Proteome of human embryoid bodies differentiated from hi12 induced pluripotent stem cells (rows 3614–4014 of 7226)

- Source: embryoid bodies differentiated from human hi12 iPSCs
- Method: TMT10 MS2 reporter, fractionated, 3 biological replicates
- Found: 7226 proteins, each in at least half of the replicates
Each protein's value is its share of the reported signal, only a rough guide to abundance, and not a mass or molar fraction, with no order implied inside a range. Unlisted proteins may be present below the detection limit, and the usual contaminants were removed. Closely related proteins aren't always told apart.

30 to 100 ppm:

| gene | protein id | protein name |
| --- | --- | --- |
| ABI2 | Q9NYB9 | Abl interactor 2 |
| ACTR1B | P42025 | Beta-centractin |
| ADAM9 | Q13443 | Disintegrin and metalloproteinase domain-containing protein 9 |
| ADNP2 | Q6IQ32 | Activity-dependent neuroprotector homeobox protein 2 |
| ADO | Q96SZ5 | 2-aminoethanethiol dioxygenase |
| AGO1 | Q9UL18 | Protein argonaute-1 |
| AIDA | Q96BJ3 | Axin interactor, dorsalization-associated protein |
| AK6 | Q9Y3D8 | Adenylate kinase isoenzyme 6 |
| AKAP1 | Q92667 | A-kinase anchor protein 1, mitochondrial |
| AKT2 | P31751 | RAC-beta serine/threonine-protein kinase |
| ALG1 | Q9BT22 | Chitobiosyldiphosphodolichol beta-mannosyltransferase |
| ANAPC4 | Q9UJX5 | Anaphase-promoting complex subunit 4 |
| ANTXR1 | Q9H6X2 | Anthrax toxin receptor 1 |
| AP3M1 | Q9Y2T2 | AP-3 complex subunit mu-1 |
| APC | P25054 | Adenomatous polyposis coli protein |
| ARB2A | Q8WUF8 | Cotranscriptional regulator ARB2A |
| ARF5 | P84085 | ADP-ribosylation factor 5 |
| ARHGAP5 | Q13017 | Rho GTPase-activating protein 5 |
| ARL6IP4 | Q66PJ3 | ADP-ribosylation factor-like protein 6-interacting protein 4 |
| ASCC1 | Q8N9N2 | Activating signal cointegrator 1 complex subunit 1 |
| ATP5MG | O75964 | ATP synthase F(0) complex subunit g, mitochondrial |
| ATP6AP1 | Q15904 | V-type proton ATPase subunit S1 |
| ATP6AP2 | O75787 | Renin receptor |
| B4GALT7 | Q9UBV7 | Beta-1,4-galactosyltransferase 7 |
| B4GAT1 | O43505 | Beta-1,4-glucuronyltransferase 1 |
| BAG5 | Q9UL15 | BAG family molecular chaperone regulator 5 |
| BAZ2B | Q9UIF8 | Bromodomain adjacent to zinc finger domain protein 2B |
| BCL7A | Q4VC05 | B-cell CLL/lymphoma 7 protein family member A |
| BIRC2 | Q13490 | Baculoviral IAP repeat-containing protein 2 |
| BLM | P54132 | RecQ-like DNA helicase BLM |
| BRMS1L | Q5PSV4 | Breast cancer metastasis-suppressor 1-like protein |
| BRPF1 | P55201 | Peregrin |
| BRWD1 | Q9NSI6 | Bromodomain and WD repeat-containing protein 1 |
| BTBD2 | Q9BX70 | BTB/POZ domain-containing protein 2 |
| C11orf68 | Q9H3H3 | UPF0696 protein C11orf68 |
| C5orf22 | Q49AR2 | UPF0489 protein C5orf22 |
| CAPZA2 | P47755 | F-actin-capping protein subunit alpha-2 |
| CASP6 | P55212 | Caspase-6 |
| CBLL1 | Q75N03 | E3 ubiquitin-protein ligase Hakai |
| CCDC174 | Q6PII3 | Coiled-coil domain-containing protein 174 |
| CCDC51 | Q96ER9 | Mitochondrial potassium channel |
| CCNB2 | O95067 | G2/mitotic-specific cyclin-B2 |
| CCNK | O75909 | Cyclin-K |
| CD46 | P15529 | Membrane cofactor protein |
| CD55 | P08174 | Complement decay-accelerating factor |
| CDC16 | Q13042 | Cell division cycle protein 16 homolog |
| CDC42EP4 | Q9H3Q1 | Cdc42 effector protein 4 |
| CDH6 | P55285 | Cadherin-6 |
| CELF2 | O95319 | CUGBP Elav-like family member 2 |
| CEP350 | Q5VT06 | Centrosome-associated protein 350 |
| CEP41 | Q9BYV8 | Centrosomal protein of 41 kDa |
| CHID1 | Q9BWS9 | Chitinase domain-containing protein 1 |
| CHML | P26374 | Rab proteins geranylgeranyltransferase component A 2 |
| CIAO1 | O76071 | Probable cytosolic iron-sulfur protein assembly protein CIAO1 |
| CLIC6 | Q96NY7 | Chloride intracellular channel protein 6 |
| CLPTM1L | Q96KA5 | Lipid scramblase CLPTM1L |
| CMC4 | P56277 | Cx9C motif-containing protein 4 |
| COA3 | Q9Y2R0 | Cytochrome c oxidase assembly factor 3 homolog, mitochondrial |
| COASY | Q13057 | Bifunctional coenzyme A synthase |
| COPS5 | Q92905 | COP9 signalosome complex subunit 5 |
| COPZ1 | P61923 | Coatomer subunit zeta-1 |
| COX7A2 | P14406 | Cytochrome c oxidase subunit 7A2, mitochondrial |
| CRBN | Q96SW2 | Protein cereblon |
| CRYBG1 | Q9Y4K1 | Beta/gamma crystallin domain-containing protein 1 |
| CSNK1A1/CSNK1A1L | P48729 | Casein kinase I isoform alpha |
| CTIF | O43310 | CBP80/20-dependent translation initiation factor |
| CTSA | P10619 | Lysosomal protective protein |
| CYB5R3 | P00387 | NADH-cytochrome b5 reductase 3 |
| DAP | P51397 | Death-associated protein 1 |
| DBT | P11182 | Lipoamide acyltransferase component of branched-chain alpha-keto acid dehydrogenase complex, mitochondrial |
| DCTN4 | Q9UJW0 | Dynactin subunit 4 |
| DCUN1D5 | Q9BTE7 | DCN1-like protein 5 |
| DDX28 | Q9NUL7 | Probable ATP-dependent RNA helicase DDX28 |
| DDX55 | Q8NHQ9 | ATP-dependent RNA helicase DDX55 |
| DENND10/DENND10P1 | Q8TCE6 | DENN domain-containing protein 10 |
| DHPS | P49366 | Deoxyhypusine synthase |
| DIS3L2 | Q8IYB7 | DIS3-like exonuclease 2 |
| DNAJB4 | Q9UDY4 | DnaJ homolog subfamily B member 4 |
| DNM3 | Q9UQ16 | Dynamin-3 |
| DPH6 | Q7L8W6 | Diphthine--ammonia ligase |
| DTL | Q9NZJ0 | Denticleless protein homolog |
| DUSP12 | Q9UNI6 | Dual specificity protein phosphatase 12 |
| DYNLL2 | Q96FJ2 | Dynein light chain 2, cytoplasmic |
| DYRK1A | Q13627 | Dual specificity tyrosine-phosphorylation-regulated kinase 1A |
| EAF1 | Q96JC9 | ELL-associated factor 1 |
| EEF1A2 | Q05639 | Elongation factor 1-alpha 2 |
| EEF2K | O00418 | Eukaryotic elongation factor 2 kinase |
| EIF4A2 | Q14240 | Eukaryotic initiation factor 4A-II |
| EIF4E2 | O60573 | Eukaryotic translation initiation factor 4E type 2 |
| ELF2 | Q15723 | ETS-related transcription factor Elf-2 |
| ELL | P55199 | RNA polymerase II elongation factor ELL |
| ELOC | Q15369 | Elongin-C |
| EPM2AIP1 | Q7L775 | EPM2A-interacting protein 1 |
| EXOSC4 | Q9NPD3 | Exosome complex component RRP41 |
| FAHD1 | Q6P587 | Oxaloacetate tautomerase FAHD1, mitochondrial |
| FAM107B | Q9H098 | Protein FAM107B |
| FAM91A1 | Q658Y4 | Protein FAM91A1 |
| FBXO22 | Q8NEZ5 | F-box only protein 22 |
| FCHO2 | Q0JRZ9 | F-BAR domain only protein 2 |
| FHL3 | Q13643 | Four and a half LIM domains protein 3 |
| FKBP7 | Q9Y680 | Peptidyl-prolyl cis-trans isomerase FKBP7 |
| FN3KRP | Q9HA64 | Ketosamine-3-kinase |
| FRAS1 | Q86XX4 | Extracellular matrix organizing protein FRAS1 |
| FRYL | O94915 | Protein furry homolog-like |
| FYTTD1 | Q96QD9 | UAP56-interacting factor |
| GALE | Q14376 | UDP-glucose 4-epimerase |
| GCFC2 | P16383 | Intron Large complex component GCFC2 |
| GDAP1 | Q8TB36 | Ganglioside-induced differentiation-associated protein 1 |
| GFM2 | Q969S9 | Ribosome-releasing factor 2, mitochondrial |
| GFUS | Q13630 | GDP-L-fucose synthase |
| GLUL | P15104 | Glutamine synthetase |
| GMEB2 | Q9UKD1 | Glucocorticoid modulatory element-binding protein 2 |
| GNA13 | Q14344 | Guanine nucleotide-binding protein subunit alpha-13 |
| GPAT4 | Q86UL3 | Glycerol-3-phosphate acyltransferase 4 |
| GPC1 | P35052 | Glypican-1 |
| GPM6B | B7Z613 | Glycoprotein M6B |
| GRAMD1A | Q96CP6 | Protein Aster-A |
| GREB1L | Q9C091 | GREB1-like protein |
| GRPEL2 | Q8TAA5 | GrpE protein homolog 2, mitochondrial |
| GSTZ1 | A0A0A0MR33 | Maleylacetoacetate isomerase |
| GTF2E1 | P29083 | General transcription factor IIE subunit 1 |
| GTF3C2 | Q8WUA4 | General transcription factor 3C polypeptide 2 |
| GTPBP10 | A4D1E9 | GTP-binding protein 10 |
| H6PD | O95479 | GDH/6PGL endoplasmic bifunctional protein |
| HACD2 | Q6Y1H2 | Very-long-chain (3R)-3-hydroxyacyl-CoA dehydratase 2 |
| HAGH | Q16775 | Hydroxyacylglutathione hydrolase, mitochondrial |
| HDAC7 | Q8WUI4 | Histone deacetylase 7 |
| HDGFL3 | Q9Y3E1 | Hepatoma-derived growth factor-related protein 3 |
| HDHD2 | Q9H0R4 | Haloacid dehalogenase-like hydrolase domain-containing protein 2 |
| HGH1 | Q9BTY7 | Protein HGH1 homolog |
| HINT1 | P49773 | Adenosine 5'-monophosphoramidase HINT1 |
| HLCS | P50747 | Biotin--protein ligase |
| HPDL | Q96IR7 | 4-hydroxyphenylpyruvate dioxygenase-like protein |
| HPS6 | Q86YV9 | BLOC-2 complex member HPS6 |
| HSD17B7 | P56937 | 3-keto-steroid reductase/17-beta-hydroxysteroid dehydrogenase 7 |
| HSPA6/HSPA7 | P17066 | Heat shock 70 kDa protein 6 |
| ID1 | P41134 | DNA-binding protein inhibitor ID-1 |
| IDH3B | O43837 | Isocitrate dehydrogenase [NAD] subunit beta, mitochondrial |
| IFIT1 | P09914 | Antiviral innate immune response effector IFIT1 |
| IL17RD | Q8NFM7 | Interleukin-17 receptor D |
| ITCH | Q96J02 | E3 ubiquitin-protein ligase Itchy homolog |
| ITM2C | Q9NQX7 | Integral membrane protein 2C |
| JARID2 | Q92833 | Protein Jumonji |
| KANSL2 | Q9H9L4 | KAT8 regulatory NSL complex subunit 2 |
| KAT14 | Q9H8E8 | Cysteine-rich protein 2-binding protein |
| KDSR | Q06136 | 3-ketodihydrosphingosine reductase |
| KHDC4 | Q7Z7F0 | KH homology domain-containing protein 4 |
| KIF1C | O43896 | Kinesin-like protein KIF1C |
| KIRREL1 | Q96J84 | Kin of IRRE-like protein 1 |
| KLHL12 | Q53G59 | Kelch-like protein 12 |
| KSR1 | Q8IVT5 | Kinase suppressor of Ras 1 |
| L2HGDH | Q9H9P8 | L-2-hydroxyglutarate dehydrogenase, mitochondrial |
| LAMP1 | P11279 | Lysosome-associated membrane glycoprotein 1 |
| LANCL1 | O43813 | Glutathione S-transferase LANCL1 |
| LDB1 | Q86U70 | LIM domain-binding protein 1 |
| LIMCH1 | Q9UPQ0 | LIM and calponin homology domains-containing protein 1 |
| LLGL2 | Q6P1M3 | LLGL scribble cell polarity complex component 2 |
| LOXL3 | P58215 | Lysyl oxidase homolog 3 |
| LPCAT2 | Q7L5N7 | Lysophosphatidylcholine acyltransferase 2 |
| LRIF1 | Q5T3J3 | Ligand-dependent nuclear receptor-interacting factor 1 |
| LRRC57 | Q8N9N7 | Leucine-rich repeat-containing protein 57 |
| M0QYT0 | M0QYT0 | RRM domain-containing protein |
| M6PR | P20645 | Cation-dependent mannose-6-phosphate receptor |
| MAEA | Q7L5Y9 | E3 ubiquitin-protein transferase MAEA |
| MAPK9 | P45984 | Mitogen-activated protein kinase 9 |
| ME1 | P48163 | NADP-dependent malic enzyme |
| MEAF6 | Q9HAF1 | Chromatin modification-related protein MEAF6 |
| MECR | Q9BV79 | Enoyl-[acyl-carrier-protein] reductase, mitochondrial |
| MED12 | Q93074 | Mediator of RNA polymerase II transcription subunit 12 |
| MED15 | Q96RN5 | Mediator of RNA polymerase II transcription subunit 15 |
| MED18 | Q9BUE0 | Mediator of RNA polymerase II transcription subunit 18 |
| MEMO1 | Q9Y316 | Protein MEMO1 |
| MGME1 | Q9BQP7 | Mitochondrial genome maintenance exonuclease 1 |
| MKLN1 | Q9UL63 | Muskelin |
| MKRN2 | Q9H000 | E3 ubiquitin-protein ligase makorin-2 |
| MMS19 | Q96T76 | MMS19 nucleotide excision repair protein homolog |
| MPG | P29372 | DNA-3-methyladenine glycosylase |
| MRPL11 | Q9Y3B7 | Large ribosomal subunit protein uL11m |
| MRPL13 | Q9BYD1 | Large ribosomal subunit protein uL13m |
| MRPL41 | Q8IXM3 | Large ribosomal subunit protein mL41 |
| MRPL48 | Q96GC5 | Large ribosomal subunit protein mL48 |
| MRPL50 | Q8N5N7 | Large ribosomal subunit protein mL50 |
| MT-CO2 | P00403 | Cytochrome c oxidase subunit 2 |
| MTCH1 | Q9NZJ7 | Mitochondrial carrier homolog 1 |
| MTCH2 | Q9Y6C9 | Mitochondrial carrier homolog 2 |
| MTMR1 | Q13613 | Phosphatidylinositol-3-phosphate phosphatase MTMR1 |
| MTMR2 | Q13614 | Phosphatidylinositol-3,5-bisphosphate 3-phosphatase MTMR2 |
| MTMR6 | Q9Y217 | Phosphatidylinositol-3,5-bisphosphate 3-phosphatase MTMR6 |
| MTX1 | Q13505 | Metaxin-1 |
| MTX2 | O75431 | Metaxin-2 |
| MYD88 | Q99836 | Myeloid differentiation primary response protein MyD88 |
| MYL9 | P24844 | Myosin regulatory light polypeptide 9 |
| MYO10 | Q9HD67 | Unconventional myosin-X |
| MYSM1 | Q5VVJ2 | Deubiquitinase MYSM1 |
| MZT2B/MZT2A | Q6NZ67 | Mitotic-spindle organizing protein 2B |
| NAPRT | Q6XQN6 | Nicotinate phosphoribosyltransferase |
| NAXE | Q8NCW5 | NAD(P)H-hydrate epimerase |
| NCAPH2 | Q6IBW4 | Condensin-2 complex subunit H2 |
| NCKIPSD | Q9NZQ3 | NCK-interacting protein with SH3 domain |
| NDRG3 | Q9UGV2 | Protein NDRG3 |
| NDUFA13 | Q9P0J0 | NADH dehydrogenase [ubiquinone] 1 alpha subcomplex subunit 13 |
| NDUFA5 | Q16718 | NADH dehydrogenase [ubiquinone] 1 alpha subcomplex subunit 5 |
| NDUFA8 | P51970 | NADH dehydrogenase [ubiquinone] 1 alpha subcomplex subunit 8 |
| NDUFAF7 | Q7L592 | Protein arginine methyltransferase NDUFAF7, mitochondrial |
| NDUFB5 | O43674 | NADH dehydrogenase [ubiquinone] 1 beta subcomplex subunit 5, mitochondrial |
| NDUFS7 | O75251 | NADH dehydrogenase [ubiquinone] iron-sulfur protein 7, mitochondrial |
| NDUFS8 | O00217 | NADH dehydrogenase [ubiquinone] iron-sulfur protein 8, mitochondrial |
| NEDD4L | Q96PU5 | E3 ubiquitin-protein ligase NEDD4-like |
| NEMP1 | O14524 | Nuclear envelope integral membrane protein 1 |
| NFX1 | Q12986 | Transcriptional repressor NF-X1 |
| NKTR | P30414 | NK-tumor recognition protein |
| NME6 | O75414 | Nucleoside diphosphate kinase 6 |
| NOS1AP | O75052 | Carboxyl-terminal PDZ ligand of neuronal nitric oxide synthase protein |
| NOTCH1 | P46531 | Neurogenic locus notch homolog protein 1 |
| NSMCE3 | Q96MG7 | Non-structural maintenance of chromosomes element 3 homolog |
| NT5C | Q8TCD5 | 5'(3')-deoxyribonucleotidase, cytosolic type |
| NTAN1 | Q96AB6 | Protein N-terminal asparagine amidohydrolase |
| NTMT1 | Q9BV86 | N-terminal Xaa-Pro-Lys N-methyltransferase 1 |
| NUP43 | Q8NFH3 | Nucleoporin Nup43 |
| NUTF2 | P61970 | Nuclear transport factor 2 |
| NXT1/NXT2 | Q9UKK6 | NTF2-related export protein 1 |
| ODR4 | Q5SWX8 | Protein odr-4 homolog |
| OFD1 | O75665 | Centriole and centriolar satellite protein OFD1 |
| ORC2 | Q13416 | Origin recognition complex subunit 2 |
| ORC6 | Q9Y5N6 | Origin recognition complex subunit 6 |
| OS9 | Q13438 | Protein OS-9 |
| OSBPL2 | Q9H1P3 | Oxysterol-binding protein-related protein 2 |
| OSBPL3 | Q9H4L5 | Oxysterol-binding protein-related protein 3 |
| OSBPL5 | Q9H0X9 | Oxysterol-binding protein-related protein 5 |
| OTUD4 | Q01804 | OTU domain-containing protein 4 |
| OTUD6B | Q8N6M0 | Deubiquitinase OTUD6B |
| OXR1 | Q8N573 | Oxidation resistance protein 1 |
| P3H4 | Q92791 | Endoplasmic reticulum protein SC65 |
| PAK4 | O96013 | Serine/threonine-protein kinase PAK 4 |
| PATZ1 | Q9HBE1 | POZ-, AT hook-, and zinc finger-containing protein 1 |
| PAXBP1 | Q9Y5B6 | PAX3- and PAX7-binding protein 1 |
| PAXIP1 | Q6ZW49 | PAX-interacting protein 1 |
| PCBD1 | P61457 | Pterin-4-alpha-carbinolamine dehydratase |
| PDCD6 | O75340 | Programmed cell death protein 6 |
| PDCD7 | Q8N8D1 | Programmed cell death protein 7 |
| PDCL | Q13371 | Phosducin-like protein |
| PDCL3 | Q9H2J4 | Phosducin-like protein 3 |
| PDP1 | Q9P0J1 | [Pyruvate dehydrogenase [acetyl-transferring]]-phosphatase 1, mitochondrial |
| PDZD8 | Q8NEN9 | PDZ domain-containing protein 8 |
| PEAK1 | Q9H792 | Inactive tyrosine-protein kinase PEAK1 |
| PGM2L1 | Q6PCE3 | Glucose 1,6-bisphosphate synthase |
| PHC1 | P78364 | Polyhomeotic-like protein 1 |
| PHF21A | Q96BD5 | PHD finger protein 21A |
| PHYH | O14832 | Phytanoyl-CoA dioxygenase, peroxisomal |
| PIR | O00625 | Pirin |
| PLBD1 | Q6P4A8 | Phospholipase B-like 1 |
| PLCD1 | P51178 | 1-phosphatidylinositol 4,5-bisphosphate phosphodiesterase delta-1 |
| PLXNB1 | O43157 | Plexin-B1 |
| PM20D2 | Q8IYS1 | Xaa-Arg dipeptidase |
| PNP | P00491 | Purine nucleoside phosphorylase |
| PNPLA6 | Q8IY17 | Patatin-like phospholipase domain-containing protein 6 |
| POLB | P06746 | DNA polymerase beta |
| POLD2 | P49005 | DNA polymerase delta subunit 2 |
| POLR1D | P0DPB6 | DNA-directed RNA polymerases I and III subunit RPAC2 |
| POLR3F | Q9H1D9 | DNA-directed RNA polymerase III subunit RPC6 |
| POP7 | O75817 | Ribonuclease P protein subunit p20 |
| PPOX | P50336 | Protoporphyrinogen oxidase |
| PPP1CB | P62140 | Serine/threonine-protein phosphatase PP1-beta catalytic subunit |
| PPP2CB | P62714 | Serine/threonine-protein phosphatase 2A catalytic subunit beta isoform |
| PPP4R1 | Q8TF05 | Serine/threonine-protein phosphatase 4 regulatory subunit 1 |
| PPP6R2 | O75170 | Serine/threonine-protein phosphatase 6 regulatory subunit 2 |
| PRAG1 | Q86YV5 | Inactive tyrosine-protein kinase PRAG1 |
| PRCP | P42785 | Lysosomal Pro-X carboxypeptidase |
| PRKACA | P17612 | cAMP-dependent protein kinase catalytic subunit alpha |
| PRMT3 | O60678 | Protein arginine N-methyltransferase 3 |
| PSMG1 | O95456 | Proteasome assembly chaperone 1 |
| PSPH | P78330 | Phosphoserine phosphatase |
| PTBP3 | O95758 | Polypyrimidine tract-binding protein 3 |
| PTDSS1 | P48651 | Phosphatidylserine synthase 1 |
| PTGIS | Q16647 | Prostacyclin synthase |
| PTPN14 | Q15678 | Tyrosine-protein phosphatase non-receptor type 14 |
| PTRH2 | Q9Y3E5 | Peptidyl-tRNA hydrolase 2, mitochondrial |
| PTRHD1 | Q6GMV3 | Putative peptidyl-tRNA hydrolase PTRHD1 |
| PURB | Q96QR8 | Transcriptional regulator protein Pur-beta |
| PUS3 | Q9BZE2 | tRNA pseudouridine(38/39) synthase |
| QRSL1 | Q9H0R6 | Glutamyl-tRNA(Gln) amidotransferase subunit A, mitochondrial |
| QSOX2 | Q6ZRP7 | Sulfhydryl oxidase 2 |
| RAB39A | Q14964 | Ras-related protein Rab-39A |
| RAB6B | Q9NRW1 | Ras-related protein Rab-6B |
| RABEPK | Q7Z6M1 | Rab9 effector protein with kelch motifs |
| RAI1 | Q7Z5J4 | Retinoic acid-induced protein 1 |
| RAPH1 | Q70E73 | Ras-associated and pleckstrin homology domains-containing protein 1 |
| RASSF8 | Q8NHQ8 | Ras association domain-containing protein 8 |
| REXO4 | Q9GZR2 | RNA exonuclease 4 |
| RHBDD2 | Q6NTF9 | Rhomboid domain-containing protein 2 |
| RILPL1 | Q5EBL4 | RILP-like protein 1 |
| RIN1 | Q13671 | Ras and Rab interactor 1 |
| RLF | Q13129 | Zinc finger protein Rlf |
| RMDN3 | Q96TC7 | Regulator of microtubule dynamics protein 3 |
| RNASEH2A | O75792 | Ribonuclease H2 subunit A |
| RNF25 | Q96BH1 | E3 ubiquitin-protein ligase RNF25 |
| RNPS1 | Q15287 | RNA-binding protein with serine-rich domain 1 |
| RPF1 | Q9H9Y2 | Ribosome production factor 1 |
| RPS6KB1 | P23443 | Ribosomal protein S6 kinase beta-1 |
| RRAGA/RRAGB | Q7L523 | Ras-related GTP-binding protein A |
| RRM2B | Q7LG56 | Ribonucleoside-diphosphate reductase subunit M2 B |
| RUFY2 | Q8WXA3 | RUN and FYVE domain-containing protein 2 |
| SAMM50 | Q9Y512 | Sorting and assembly machinery component 50 homolog |
| SARM1 | Q6SZW1 | NAD(+) hydrolase SARM1 |
| SBNO1 | A3KN83 | Protein strawberry notch homolog 1 |
| SCPEP1 | Q9HB40 | Retinoid-inducible serine carboxypeptidase |
| SEC62 | Q99442 | Translocation protein SEC62 |
| SGO2 | Q562F6 | Shugoshin 2 |
| SH3BP1/BARGIN | Q9Y3L3 | SH3 domain-binding protein 1 |
| SH3GLB1 | Q9Y371 | Endophilin-B1 |
| SH3KBP1 | Q96B97 | SH3 domain-containing kinase-binding protein 1 |
| SHC1 | P29353 | SHC-transforming protein 1 |
| SIPA1 | Q96FS4 | Signal-induced proliferation-associated protein 1 |
| SIRT5 | Q9NXA8 | NAD-dependent protein deacylase sirtuin-5, mitochondrial |
| SLC19A1 | P41440 | Reduced folate transporter |
| SLC20A1 | Q8WUM9 | Sodium-dependent phosphate transporter 1 |
| SLC30A9 | Q6PML9 | Proton-coupled zinc antiporter SLC30A9, mitochondrial |
| SLC38A10 | Q9HBR0 | Solute carrier family 38 member 10 |
| SMARCAL1 | Q9NZC9 | SWI/SNF-related matrix-associated actin-dependent regulator of chromatin subfamily A-like protein 1 |
| SMG8 | Q8ND04 | Nonsense-mediated mRNA decay factor SMG8 |
| SMG9 | Q9H0W8 | Nonsense-mediated mRNA decay factor SMG9 |
| SMYD5 | Q6GMV2 | Protein-lysine N-trimethyltransferase SMYD5 |
| SNUPN | O95149 | Snurportin-1 |
| SNX17 | Q15036 | Sorting nexin-17 |
| SNX29 | Q8TEQ0 | Sorting nexin-29 |
| SORBS2 | O94875 | Sorbin and SH3 domain-containing protein 2 |
| SORD | Q00796 | Sorbitol dehydrogenase |
| SORL1 | Q92673 | Sortilin-related receptor |
| SOX9 | P48436 | Transcription factor SOX-9 |
| SPC25 | Q9HBM1 | Kinetochore protein Spc25 |
| SPCS3 | P61009 | Signal peptidase complex subunit 3 |
| SPG11 | Q96JI7 | Spatacsin |
| SPG21 | Q9NZD8 | Maspardin |
| SPRYD4 | Q8WW59 | SPRY domain-containing protein 4 |
| SRA1 | Q9HD15 | Steroid receptor RNA activator 1 |
| SRC | P12931 | Proto-oncogene tyrosine-protein kinase Src |
| STAM2 | O75886 | Signal transducing adapter molecule 2 |
| STX12 | Q86Y82 | Syntaxin-12 |
| STX2 | P32856 | Syntaxin-2 |
| SUMF2 | Q8NBJ7 | Inactive C-alpha-formylglycine-generating enzyme 2 |
| TAB1 | Q15750 | TGF-beta-activated kinase 1 and MAP3K7-binding protein 1 |
| TACO1 | Q9BSH4 | Translational activator of cytochrome c oxidase 1 |
| TAF4 | O00268 | Transcription initiation factor TFIID subunit 4 |
| TAF9 | Q16594 | Transcription initiation factor TFIID subunit 9 |
| TANC1 | Q9C0D5 | Protein TANC1 |
| TBP/TBPL2 | P20226 | TATA-box-binding protein |
| TECPR2 | O15040 | Tectonin beta-propeller repeat-containing protein 2 |
| TFCP2 | Q12800 | Alpha-globin transcription factor CP2 |
| THOC3 | Q96J01 | THO complex subunit 3 |
| TIMM9 | Q9Y5J7 | Mitochondrial import inner membrane translocase subunit Tim9 |
| TIMMDC1 | Q9NPL8 | Complex I assembly factor TIMMDC1, mitochondrial |
| TMED3 | Q9Y3Q3 | Transmembrane emp24 domain-containing protein 3 |
| TMED4 | Q7Z7H5 | Transmembrane emp24 domain-containing protein 4 |
| TMEM126A | Q9H061 | Transmembrane protein 126A |
| TNFAIP8 | O95379 | Tumor necrosis factor alpha-induced protein 8 |
| TNRC6A | Q8NDV7 | Trinucleotide repeat-containing gene 6A protein |
| TOM1L2 | Q6ZVM7 | TOM1-like protein 2 |
| TPD52 | P55327 | Tumor protein D52 |
| TPMT | P51580 | Thiopurine S-methyltransferase |
| TRAPPC4 | Q9Y296 | Trafficking protein particle complex subunit 4 |
| TRAPPC6B | Q86SZ2 | Trafficking protein particle complex subunit 6B |
| TRMT10A | Q8TBZ6 | tRNA methyltransferase 10 homolog A |
| TRNT1 | Q96Q11 | CCA tRNA nucleotidyltransferase 1, mitochondrial |
| TSC1 | Q92574 | Hamartin |
| TSC22D2 | O75157 | TSC22 domain family protein 2 |
| TSPAN6 | O43657 | Tetraspanin-6 |
| TSPYL4 | Q9UJ04 | Testis-specific Y-encoded-like protein 4 |
| TUBG1/TUBG2 | P23258 | Tubulin gamma-1 chain |
| TWSG1 | Q9GZX9 | Twisted gastrulation protein homolog 1 |
| UBA52 | P62987 | Ubiquitin-ribosomal protein eL40 fusion protein |
| UBE2D1 | P51668 | Ubiquitin-conjugating enzyme E2 D1 |
| UBE2H | P62256 | Ubiquitin-conjugating enzyme E2 H |
| UBQLN1 | Q9UMX0 | Ubiquilin-1 |
| UBR1 | Q8IWV7 | E3 ubiquitin-protein ligase UBR1 |
| UBR2 | Q8IWV8 | E3 ubiquitin-protein ligase UBR2 |
| UBXN4 | Q92575 | UBX domain-containing protein 4 |
| UFC1 | Q9Y3C8 | Ubiquitin-fold modifier-conjugating enzyme 1 |
| UQCC2 | Q9BRT2 | Ubiquinol-cytochrome c reductase complex assembly factor 2 |
| UQCRH | P07919 | Cytochrome b-c1 complex subunit 6, mitochondrial |
| URB1 | O60287 | Nucleolar pre-ribosomal-associated protein 1 |
| URB2 | Q14146 | Unhealthy ribosome biogenesis protein 2 homolog |
| URI1 | O94763 | Unconventional prefoldin RPB5 interactor 1 |
| USP28 | Q96RU2 | Ubiquitin carboxyl-terminal hydrolase 28 |
| USP4 | Q13107 | Ubiquitin carboxyl-terminal hydrolase 4 |
| VPS16 | Q9H269 | Vacuolar protein sorting-associated protein 16 homolog |
| VPS18 | Q9P253 | Vacuolar protein sorting-associated protein 18 homolog |
| WASF1 | Q92558 | Actin-binding protein WASF1 |
| WDCP | Q9H6R7 | WD repeat and coiled-coil-containing protein |
| WDR6 | Q9NNW5 | tRNA (34-2'-O)-methyltransferase regulator WDR6 |
| WDR62 | O43379 | WD repeat-containing protein 62 |
| WDSUB1 | Q8N9V3 | WD repeat, SAM and U-box domain-containing protein 1 |
| WIPF2 | Q8TF74 | WAS/WASL-interacting protein family member 2 |
| WRN | Q14191 | Bifunctional 3'-5' exonuclease/ATP-dependent helicase WRN |
| ZFP36L1 | Q07352 | mRNA decay activator protein ZFP36L1 |
| ZGPAT | Q8N5A5 | Zinc finger CCCH-type with G patch domain-containing protein |
| ZMIZ1 | Q9ULJ6 | Zinc finger MIZ domain-containing protein 1 |
| ZNF143 | P52747 | Zinc finger protein 143 |
| ZNF512B | Q96KM6 | Zinc finger protein 512B |
| ZNF845/ZNF701 | Q96IR2 | Zinc finger protein 845 |
| ZSWIM9 | Q86XI8 | Uncharacterized protein ZSWIM9 |
| ZZZ3 | Q8IYH5 | ZZ-type zinc finger-containing protein 3 |